## OTUD4 OTU deubiquitinase 4, Gallus gallus

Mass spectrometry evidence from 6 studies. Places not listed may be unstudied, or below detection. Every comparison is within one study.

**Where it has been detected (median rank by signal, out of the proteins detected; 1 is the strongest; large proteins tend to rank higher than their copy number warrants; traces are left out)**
- midbrain: no. 2500 of 5800 (1 study)
- bursa of Fabricius (Gallus gallus with Reticuloendotheliosis virus): no. 2600 of 5600 (1 study)
- liver: no. 3600 of 5300 (1 study)
- chondrogenic micromass culture: no. 4100 of 5900 (1 study)
- DT40 cells: no. 4200 of 6100 (1 study)

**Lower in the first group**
- chondrogenic micromass cultures from chicken embryonic limb bud chondroprogenitor cells | day 6 vs day 1 of chondrogenic culture | quantified only in Day 1 (n=3)

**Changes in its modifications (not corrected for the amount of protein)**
- S554 phosphorylation (A0A1D5PFX4): chicken embryos (blastoderm) | 4 h incubation at 37.8 °C vs diapause | 1.5-fold higher (n=3)
- S940 phosphorylation (A0A1D5PFX4): chicken embryos (blastoderm) | diapause (cold storage at 16 °C for about a week) vs fresh | 1.7-fold higher (n=3)
- S940 phosphorylation (A0A1D5PFX4): chicken embryos (blastoderm) | 4 h incubation at 37.8 °C vs diapause | 1.6-fold lower (n=3)